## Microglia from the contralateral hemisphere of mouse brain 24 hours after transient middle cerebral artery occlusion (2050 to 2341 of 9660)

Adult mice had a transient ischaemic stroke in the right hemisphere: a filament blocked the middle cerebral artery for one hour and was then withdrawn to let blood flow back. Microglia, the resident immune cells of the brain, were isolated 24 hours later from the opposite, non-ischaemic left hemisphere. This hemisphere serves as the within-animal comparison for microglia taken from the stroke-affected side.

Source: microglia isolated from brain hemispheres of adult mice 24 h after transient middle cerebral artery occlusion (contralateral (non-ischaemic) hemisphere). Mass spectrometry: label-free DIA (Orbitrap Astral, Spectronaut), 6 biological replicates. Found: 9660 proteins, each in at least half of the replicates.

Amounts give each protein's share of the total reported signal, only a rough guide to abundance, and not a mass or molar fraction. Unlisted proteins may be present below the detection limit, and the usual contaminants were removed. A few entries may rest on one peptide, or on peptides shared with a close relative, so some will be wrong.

| Gene | Protein name | Abundance (ppm) | Detected in |
| --- | --- | --- | --- |
| Rasal1 | RasGAP-activating-like protein 1 | 61 | 6/6 |
| Scn2a | Sodium channel protein type 2 subunit alpha | 61 | 6/6 |
| Numb | Protein numb homolog | 61 | 6/6 |
| Aaas | Aladin | 61 | 6/6 |
| Lin7c | Protein lin-7 homolog C | 61 | 6/6 |
| Gng10 | Guanine nucleotide-binding protein G(I)/G(S)/G(O) subunit gamma-10 | 61 | 6/6 |
| Pgp | Glycerol-3-phosphate phosphatase | 61 | 6/6 |
| Septin3 | Neuronal-specific septin-3 | 61 | 6/6 |
| A2m | Alpha-2-macroglobulin-P | 61 | 6/6 |
| Eif2s3y | Eukaryotic translation initiation factor 2 subunit 3, Y-linked | 61 | 6/6 |
| Leng8 | Leukocyte receptor cluster member 8 homolog | 61 | 6/6 |
| Dnajb11 | DnaJ homolog subfamily B member 11 | 61 | 6/6 |
| Cenpu | Centromere protein U | 61 | 5/6 |
| Slc35c1 | GDP-fucose transporter 1 | 61 | 5/6 |
| Rab5a | Ras-related protein Rab-5A | 61 | 6/6 |
| Znf706 | Zinc finger protein 706 | 61 | 6/6 |
| Fen1 | Flap endonuclease 1 | 61 | 6/6 |
| Ndrg1 | Protein NDRG1 | 61 | 6/6 |
| Sbds | Ribosome maturation protein SBDS | 61 | 6/6 |
| Napg | Gamma-soluble NSF attachment protein | 61 | 6/6 |
| Eif3b | Eukaryotic translation initiation factor 3 subunit B | 61 | 6/6 |
| Cmpk2 | UMP-CMP kinase 2, mitochondrial | 61 | 6/6 |
| Pkp1 | Plakophilin-1 | 61 | 6/6 |
| Zfhx3 | Zinc finger homeobox protein 3 | 61 | 6/6 |
| Rps15 | Small ribosomal subunit protein uS19 | 61 | 6/6 |
| Fry | Protein furry homolog | 61 | 6/6 |
| Gorasp2 | Golgi reassembly-stacking protein 2 | 61 | 6/6 |
| Lrpprc | Leucine-rich PPR motif-containing protein, mitochondrial | 61 | 6/6 |
| Cbx5 | Chromobox protein homolog 5 | 60 | 6/6 |
| Add1 | Alpha-adducin | 60 | 6/6 |
| Hmbox1 | Homeobox-containing protein 1 | 60 | 6/6 |
| Pef1 | Peflin | 60 | 6/6 |
| Commd10 | COMM domain-containing protein 10 | 60 | 6/6 |
| Map2k4 | Dual specificity mitogen-activated protein kinase kinase 4 | 60 | 6/6 |
| Snx9 | Sorting nexin-9 | 60 | 6/6 |
| Naxd | ATP-dependent (S)-NAD(P)H-hydrate dehydratase | 60 | 6/6 |
| Me2 | NAD-dependent malic enzyme, mitochondrial | 60 | 6/6 |
| Rae1 | mRNA export factor | 60 | 6/6 |
| Copg1 | Coatomer subunit gamma-1 | 60 | 6/6 |
| Rpl19 | Large ribosomal subunit protein eL19 | 60 | 6/6 |
| Ptpn11 | Tyrosine-protein phosphatase non-receptor type 11 | 60 | 6/6 |
| Odad1 | Outer dynein arm-docking complex subunit 1 | 60 | 5/6 |
| Gfus | GDP-L-fucose synthase | 60 | 6/6 |
| Ppfia3 | Liprin-alpha-3 | 60 | 6/6 |
| Skap2 | Src kinase-associated phosphoprotein 2 | 60 | 6/6 |
| Igbp1 | Immunoglobulin-binding protein 1 | 60 | 6/6 |
| Stub1 | E3 ubiquitin-protein ligase CHIP | 60 | 6/6 |
| Sgpp1 | Sphingosine-1-phosphate phosphatase 1 | 60 | 6/6 |
| Hsph1 | Heat shock protein 105 kDa | 60 | 6/6 |
| Vbp1 | Prefoldin subunit 3 | 60 | 6/6 |
| Nek7 | Serine/threonine-protein kinase Nek7 | 60 | 6/6 |
| Eny2 | Transcription and mRNA export factor ENY2 | 60 | 6/6 |
| Emc1 | ER membrane protein complex subunit 1 | 60 | 6/6 |
| Commd4 | COMM domain-containing protein 4 | 60 | 6/6 |
| Arl8b | ADP-ribosylation factor-like protein 8B | 59 | 6/6 |
| Tecpr1 | Tectonin beta-propeller repeat-containing protein 1 | 59 | 6/6 |
| Slc27a1 | Long-chain fatty acid transport protein 1 | 59 | 6/6 |
| Pde4dip | Myomegalin | 59 | 6/6 |
| Ethe1 | Persulfide dioxygenase ETHE1, mitochondrial | 59 | 6/6 |
| Fam3c | Protein FAM3C | 59 | 6/6 |
| Klhl3 | Kelch-like protein 3 | 59 | 6/6 |
| Stk35 | Serine/threonine-protein kinase 35 | 59 | 6/6 |
| Prkar2b | cAMP-dependent protein kinase type II-beta regulatory subunit | 59 | 6/6 |
| Cetn2 | Centrin-2 | 59 | 6/6 |
| Kgd4 | Alpha-ketoglutarate dehydrogenase component 4 | 59 | 6/6 |
| Mdp1 | Magnesium-dependent phosphatase 1 | 59 | 6/6 |
| Fmnl2 | Formin-like protein 2 | 59 | 6/6 |
| Nop2 | 28S rRNA (cytosine-C(5))-methyltransferase | 59 | 6/6 |
| Fut8 | Alpha-(1,6)-fucosyltransferase | 59 | 6/6 |
| Prodh | Proline dehydrogenase 1, mitochondrial | 59 | 6/6 |
| Ckap5 | Cytoskeleton-associated protein 5 | 59 | 6/6 |
| Ubqln2 | Ubiquilin-2 | 59 | 6/6 |
| Rnf213 | E3 ubiquitin-protein ligase RNF213 | 59 | 6/6 |
| Sumo1 | Small ubiquitin-related modifier 1 | 59 | 6/6 |
| Spag7 | Sperm-associated antigen 7 | 59 | 6/6 |
| Tmx4 | Thioredoxin-related transmembrane protein 4 | 59 | 6/6 |
| Mccc2 | Methylcrotonoyl-CoA carboxylase beta chain, mitochondrial | 59 | 6/6 |
| Ppa1 | Inorganic pyrophosphatase | 59 | 6/6 |
| Iscu | Iron-sulfur cluster assembly enzyme ISCU | 59 | 6/6 |
| Cpt1a | Carnitine O-palmitoyltransferase 1, liver isoform | 59 | 6/6 |
| Gnai3 | Guanine nucleotide-binding protein G(i) subunit alpha-3 | 59 | 6/6 |
| Pdcl3 | Phosducin-like protein 3 | 59 | 6/6 |
| Pde12 | 2',5'-phosphodiesterase 12 | 58 | 6/6 |
| Akr7a2 | Aflatoxin B1 aldehyde reductase member 2 | 58 | 6/6 |
| Nudt16l1 | Tudor-interacting repair regulator protein | 58 | 6/6 |
| Orai1 | Calcium release-activated calcium channel protein 1 | 58 | 6/6 |
| Pcif1 | mRNA (2'-O-methyladenosine-N(6)-)-methyltransferase | 58 | 6/6 |
| Epb41l1 | Band 4.1-like protein 1 | 58 | 6/6 |
| Pus3 | tRNA pseudouridine(38/39) synthase | 58 | 6/6 |
| Pts | 6-pyruvoyl tetrahydrobiopterin synthase | 58 | 6/6 |
| Slc46a1 | Proton-coupled folate transporter | 58 | 6/6 |
| Ubqln1 | Ubiquilin-1 | 58 | 6/6 |
| Evi5 | Ecotropic viral integration site 5 protein | 58 | 6/6 |
| Emc8 | ER membrane protein complex subunit 8 | 58 | 6/6 |
| Emb | Embigin | 58 | 6/6 |
| Ly86 | Lymphocyte antigen 86 | 58 | 6/6 |
| Galc | Galactocerebrosidase | 58 | 6/6 |
| Klhl38 | Kelch-like protein 38 | 58 | 3/6 |
| Gatd1 | Glutamine amidotransferase-like class 1 domain-containing protein 1 | 58 | 6/6 |
| Ociad1 | OCIA domain-containing protein 1 | 58 | 6/6 |
| Ptges2 | Prostaglandin E synthase 2 | 58 | 6/6 |
| Col4a2 | Collagen alpha-2(IV) chain | 57 | 6/6 |
| Cryba4 | Beta-crystallin A4 | 57 | 6/6 |
| Rpusd3 | Mitochondrial mRNA pseudouridine synthase Rpusd3 | 57 | 6/6 |
| Hsd17b8 | (3R)-3-hydroxyacyl-CoA dehydrogenase | 57 | 6/6 |
| Ctsf | Cathepsin F | 57 | 6/6 |
| Rock2 | Rho-associated protein kinase 2 | 57 | 6/6 |
| Dnaja1 | DnaJ homolog subfamily A member 1 | 57 | 6/6 |
| Bola1 | BolA-like protein 1 | 57 | 6/6 |
| Prps1 | Ribose-phosphate pyrophosphokinase 1 | 57 | 6/6 |
| Ddx11 | ATP-dependent DNA helicase DDX11 | 57 | 6/6 |
| Sdf4 | 45 kDa calcium-binding protein | 57 | 6/6 |
| Med20 | Mediator of RNA polymerase II transcription subunit 20 | 57 | 6/6 |
| Dhrs4 | Dehydrogenase/reductase SDR family member 4 | 57 | 6/6 |
| Adam10 | Disintegrin and metalloproteinase domain-containing protein 10 | 57 | 6/6 |
| Fnbp1l | Formin-binding protein 1-like | 57 | 6/6 |
| Pnn | Pinin | 57 | 6/6 |
| Acbd3 | Golgi resident protein GCP60 | 57 | 6/6 |
| Sptb | Spectrin beta chain, erythrocytic | 57 | 6/6 |
| Smarca5 | SWI/SNF-related matrix-associated actin-dependent regulator of chromatin subfamily A member 5 | 57 | 6/6 |
| Cops8 | COP9 signalosome complex subunit 8 | 57 | 6/6 |
| Chd4 | Chromodomain-helicase-DNA-binding protein 4 | 57 | 6/6 |
| Rcsd1 | CapZ-interacting protein | 57 | 6/6 |
| Tmem123 | Porimin | 57 | 6/6 |
| Fnbp1 | Formin-binding protein 1 | 57 | 6/6 |
| Cry1 | Cryptochrome-1 | 57 | 6/6 |
| Cnot1 | CCR4-NOT transcription complex subunit 1 | 57 | 6/6 |
| Snrnp70 | U1 small nuclear ribonucleoprotein 70 kDa | 57 | 6/6 |
| Ncf4 | Neutrophil cytosol factor 4 | 56 | 6/6 |
| Exoc5 | Exocyst complex component 5 | 56 | 6/6 |
| Coro7 | Coronin-7 | 56 | 6/6 |
| Stk4 | Serine/threonine-protein kinase 4 | 56 | 6/6 |
| Alcam | CD166 antigen | 56 | 6/6 |
| Septin8 | Septin-8 | 56 | 6/6 |
| Rras2 | Ras-related protein R-Ras2 | 56 | 6/6 |
| Dpf2 | Zinc finger protein ubi-d4 | 56 | 6/6 |
| Septin4 | Septin-4 | 56 | 6/6 |
| Ugt1a9 | UDP-glucuronosyltransferase 1A9 | 56 | 6/6 |
| Lims1 | LIM and senescent cell antigen-like-containing domain protein 1 | 56 | 6/6 |
| Ncbp2 | Nuclear cap-binding protein subunit 2 | 56 | 6/6 |
| Nucb2 | Nucleobindin-2 | 56 | 6/6 |
| Cfap298 | Cilia- and flagella-associated protein 298 | 56 | 6/6 |
| Ehd1 | EH domain-containing protein 1 | 56 | 6/6 |
| Sult1a1 | Sulfotransferase 1A1 | 56 | 6/6 |
| Gid8 | Glucose-induced degradation protein 8 homolog | 56 | 6/6 |
| Aga | N(4)-(beta-N-acetylglucosaminyl)-L-asparaginase | 56 | 6/6 |
| Psmb5 | Proteasome subunit beta type-5 | 56 | 6/6 |
| Necap2 | Adaptin ear-binding coat-associated protein 2 | 56 | 6/6 |
| Maea | E3 ubiquitin-protein transferase MAEA | 56 | 6/6 |
| Tmem201 | Transmembrane protein 201 | 56 | 6/6 |
| Tomm40 | Mitochondrial import receptor subunit TOM40 homolog | 56 | 6/6 |
| Limd2 | LIM domain-containing protein 2 | 56 | 6/6 |
| Pnpla2 | Patatin-like phospholipase domain-containing protein 2 | 56 | 6/6 |
| Cryzl1 | Quinone oxidoreductase-like protein 1 | 56 | 6/6 |
| Nfat5 | Nuclear factor of activated T-cells 5 | 56 | 6/6 |
| Atad3a | ATPase family AAA domain-containing protein 3A | 56 | 6/6 |
| Ecpas | Proteasome adapter and scaffold protein ECM29 | 56 | 6/6 |
| Myo18a | Unconventional myosin-XVIIIa | 56 | 6/6 |
| Irf2bp2 | Interferon regulatory factor 2-binding protein 2 | 56 | 6/6 |
| Cp | Ceruloplasmin | 56 | 6/6 |
| Grcc10 | Protein C10 | 56 | 6/6 |
| Apool | MICOS complex subunit Mic27 | 55 | 6/6 |
| Prrc2a | Protein PRRC2A | 55 | 6/6 |
| Toe1 | Target of EGR1 protein 1 | 55 | 6/6 |
| Tlr8 | Toll-like receptor 8 | 55 | 5/6 |
| Hsd17b10 | 3-hydroxyacyl-CoA dehydrogenase type-2 | 55 | 6/6 |
| Rpl36 | Large ribosomal subunit protein eL36 | 55 | 6/6 |
| Sh3gl1 | Endophilin-A2 | 55 | 6/6 |
| Ppp6c | Serine/threonine-protein phosphatase 6 catalytic subunit | 55 | 6/6 |
| Coasy | Bifunctional coenzyme A synthase | 55 | 6/6 |
| Sart1 | U4/U6.U5 tri-snRNP-associated protein 1 | 55 | 6/6 |
| Dpm3 | Dolichol-phosphate mannosyltransferase subunit 3 | 55 | 6/6 |
| Slc25a20 | Mitochondrial carnitine/acylcarnitine carrier protein | 55 | 6/6 |
| Pcp4 | Calmodulin regulator protein PCP4 | 55 | 6/6 |
| Macf1 | Microtubule-actin cross-linking factor 1, isoforms 6/7 | 55 | 6/6 |
| Cbx7 | Chromobox protein homolog 7 | 55 | 6/6 |
| Mrtfb | Myocardin-related transcription factor B | 55 | 6/6 |
| Ube2z | Ubiquitin-conjugating enzyme E2 Z | 55 | 6/6 |
| Dock1 | Dedicator of cytokinesis protein 1 | 55 | 6/6 |
| Nipsnap3b | Protein NipSnap homolog 3B | 55 | 6/6 |
| Frg1 | Protein FRG1 | 55 | 6/6 |
| Ly6c1 | Lymphocyte antigen 6C1 | 55 | 6/6 |
| Denr | Density-regulated protein | 55 | 6/6 |
| Arid1a | AT-rich interactive domain-containing protein 1A | 55 | 6/6 |
| Nadk2 | NAD kinase 2, mitochondrial | 55 | 6/6 |
| Rab27a | Ras-related protein Rab-27A | 55 | 6/6 |
| Znf569 | Zinc finger protein 569 | 55 | 4/6 |
| Nckipsd | NCK-interacting protein with SH3 domain | 55 | 6/6 |
| Por | NADPH--cytochrome P450 reductase | 55 | 6/6 |
| Coq9 | Ubiquinone biosynthesis protein COQ9, mitochondrial | 55 | 6/6 |
| Acp1 | Low molecular weight phosphotyrosine protein phosphatase | 55 | 6/6 |
| Fli1 | Friend leukemia integration 1 transcription factor | 55 | 6/6 |
| Rpl21 | Large ribosomal subunit protein eL21 | 55 | 6/6 |
| Pik3c2a | Phosphatidylinositol 4-phosphate 3-kinase C2 domain-containing subunit alpha | 55 | 6/6 |
| Tapt1 | Transmembrane anterior posterior transformation protein 1 | 55 | 6/6 |
| Caskin2 | Caskin-2 | 55 | 6/6 |
| Uck1 | Uridine-cytidine kinase 1 | 55 | 6/6 |
| Nacc1 | Nucleus accumbens-associated protein 1 | 55 | 6/6 |
| Trnt1 | CCA tRNA nucleotidyltransferase 1, mitochondrial | 55 | 6/6 |
| Mfsd10 | Major facilitator superfamily domain-containing protein 10 | 55 | 6/6 |
| Gatm | Glycine amidinotransferase, mitochondrial | 54 | 6/6 |
| Rab3gap1 | Rab3 GTPase-activating protein catalytic subunit | 54 | 6/6 |
| Rpl14 | Large ribosomal subunit protein eL14 | 54 | 6/6 |
| Rbm17 | Splicing factor 45 | 54 | 6/6 |
| Tmem230 | Transmembrane protein 230 | 54 | 6/6 |
| Grk2 | Beta-adrenergic receptor kinase 1 | 54 | 6/6 |
| Fgd3 | FYVE, RhoGEF and PH domain-containing protein 3 | 54 | 6/6 |
| Aimp1 | Aminoacyl tRNA synthase complex-interacting multifunctional protein 1 | 54 | 6/6 |
| Igf2 | Insulin-like growth factor 2 | 54 | 6/6 |
| Ubr4 | E3 ubiquitin-protein ligase UBR4 | 54 | 6/6 |
| Polr2b | DNA-directed RNA polymerase II subunit RPB2 | 54 | 6/6 |
| Znf711 | Zinc finger protein 711 | 54 | 3/6 |
| Foxk1 | Forkhead box protein K1 | 54 | 6/6 |
| Plscr1 | Phospholipid scramblase 1 | 54 | 6/6 |
| Dctn3 | Dynactin subunit 3 | 54 | 6/6 |
| Mycbp | c-Myc-binding protein | 54 | 6/6 |
| S100a1 | Protein S100-A1 | 54 | 6/6 |
| Znf830 | Zinc finger protein 830 | 54 | 6/6 |
| Ppil1 | Peptidyl-prolyl cis-trans isomerase-like 1 | 54 | 6/6 |
| Manba | Beta-mannosidase | 54 | 6/6 |
| Atg3 | Ubiquitin-like-conjugating enzyme ATG3 | 54 | 6/6 |
| Csf1r | Macrophage colony-stimulating factor 1 receptor | 54 | 6/6 |
| Gatc | Glutamyl-tRNA(Gln) amidotransferase subunit C, mitochondrial | 54 | 6/6 |
| Eif3c | Eukaryotic translation initiation factor 3 subunit C | 53 | 6/6 |
| Akap8 | A-kinase anchor protein 8 | 53 | 6/6 |
| Pepd | Xaa-Pro dipeptidase | 53 | 6/6 |
| Itga3 | Integrin alpha-3 | 53 | 6/6 |
| Ptp4a2 | Protein tyrosine phosphatase type IVA 2 | 53 | 6/6 |
| Arfgef2 | Brefeldin A-inhibited guanine nucleotide-exchange protein 2 | 53 | 6/6 |
| Dnttip2 | Deoxynucleotidyltransferase terminal-interacting protein 2 | 53 | 6/6 |
| Ufl1 | E3 UFM1-protein ligase 1 | 53 | 6/6 |
| Pik3cg | Phosphatidylinositol 4,5-bisphosphate 3-kinase catalytic subunit gamma isoform | 53 | 6/6 |
| Acad10 | Acyl-CoA dehydrogenase family member 10 | 53 | 6/6 |
| Abcf1 | ATP-binding cassette sub-family F member 1 | 53 | 6/6 |
| Prune1 | Exopolyphosphatase PRUNE1 | 53 | 6/6 |
| Ndufb9 | NADH dehydrogenase [ubiquinone] 1 beta subcomplex subunit 9 | 53 | 6/6 |
| Inmt | Indolethylamine N-methyltransferase | 53 | 6/6 |
| Folh1 | Glutamate carboxypeptidase 2 | 53 | 6/6 |
| Clybl | Citramalyl-CoA lyase, mitochondrial | 53 | 6/6 |
| Cast | Calpastatin | 53 | 6/6 |
| Cbln2 | Cerebellin-2 | 53 | 6/6 |
| Tmem14c | Transmembrane protein 14C | 53 | 6/6 |
| Slc7a8 | Large neutral amino acids transporter small subunit 2 | 53 | 6/6 |
| Usp7 | Ubiquitin carboxyl-terminal hydrolase 7 | 53 | 6/6 |
| Msrb2 | Methionine-R-sulfoxide reductase B2, mitochondrial | 53 | 6/6 |
| Stat1 | Signal transducer and activator of transcription 1 | 53 | 6/6 |
| Msra | Mitochondrial peptide methionine sulfoxide reductase | 53 | 6/6 |
| Plod3 | Multifunctional procollagen lysine hydroxylase and glycosyltransferase LH3 | 53 | 6/6 |
| Tnpo2 | Transportin-2 | 53 | 6/6 |
| Yes1 | Tyrosine-protein kinase Yes | 53 | 6/6 |
| Bicd2 | Protein bicaudal D homolog 2 | 53 | 6/6 |
| Znf691 | Zinc finger protein 691 | 53 | 6/6 |
| Syn1 | Synapsin-1 | 53 | 6/6 |
| Sec61g | Protein transport protein Sec61 subunit gamma | 53 | 6/6 |
| Rgs8 | Regulator of G-protein signaling 8 | 53 | 6/6 |
| Eef2k | Eukaryotic elongation factor 2 kinase | 53 | 6/6 |
| Itm2b | Integral membrane protein 2B | 52 | 6/6 |
| Spag9 | C-Jun-amino-terminal kinase-interacting protein 4 | 52 | 6/6 |
| D8Ertd738e | Leydig cell tumor 10 kDa protein homolog | 52 | 6/6 |
| Chtop | Chromatin target of PRMT1 protein | 52 | 6/6 |
| Cbr3 | Carbonyl reductase [NADPH] 3 | 52 | 6/6 |
| Mib1 | E3 ubiquitin-protein ligase MIB1 | 52 | 6/6 |
| Nmral1 | NmrA-like family domain-containing protein 1 | 52 | 6/6 |
| Zc3h18 | Zinc finger CCCH domain-containing protein 18 | 52 | 6/6 |
| Ube3a | Ubiquitin-protein ligase E3A | 52 | 6/6 |
| Eif3d | Eukaryotic translation initiation factor 3 subunit D | 52 | 6/6 |
| Sergef | Secretion-regulating guanine nucleotide exchange factor | 52 | 6/6 |
| Was | Actin nucleation-promoting factor WAS | 52 | 6/6 |
| Nrf1 | Nuclear respiratory factor 1 | 52 | 6/6 |
| Afg3l2 | Mitochondrial inner membrane m-AAA protease component AFG3L2 | 52 | 6/6 |
| Alox5 | Polyunsaturated fatty acid 5-lipoxygenase | 52 | 6/6 |
| Gmps | GMP synthase [glutamine-hydrolyzing] | 52 | 6/6 |
| Tmem135 | Transmembrane protein 135 | 52 | 6/6 |
| Exosc8 | Exosome complex component RRP43 | 52 | 6/6 |
| Ero1a | ERO1-like protein alpha | 52 | 6/6 |
| Med13l | Mediator of RNA polymerase II transcription subunit 13-like | 52 | 6/6 |
| Rpl30 | Large ribosomal subunit protein eL30 | 52 | 6/6 |
| Siah1a | E3 ubiquitin-protein ligase SIAH1A | 52 | 6/6 |
| Hccs | Holocytochrome c-type synthase | 52 | 6/6 |
| Wipf1 | WAS/WASL-interacting protein family member 1 | 52 | 6/6 |
| Irf8 | Interferon regulatory factor 8 | 52 | 6/6 |
| Cog3 | Conserved oligomeric Golgi complex subunit 3 | 52 | 6/6 |
| Sbf2 | Myotubularin-related protein 13 | 52 | 6/6 |
| Dab2ip | Disabled homolog 2-interacting protein | 52 | 6/6 |
| Ppm1a | Protein phosphatase 1A | 52 | 6/6 |
| Irak4 | Interleukin-1 receptor-associated kinase 4 | 52 | 6/6 |
| Ppp1r12b | Protein phosphatase 1 regulatory subunit 12B | 52 | 6/6 |
| Mob1a | MOB kinase activator 1A | 52 | 6/6 |
| Tmem33 | Transmembrane protein 33 | 52 | 6/6 |
| Nfyc | Nuclear transcription factor Y subunit gamma | 52 | 6/6 |
| Nisch | Nischarin | 52 | 6/6 |
| Tspoap1 | Peripheral-type benzodiazepine receptor-associated protein 1 | 52 | 6/6 |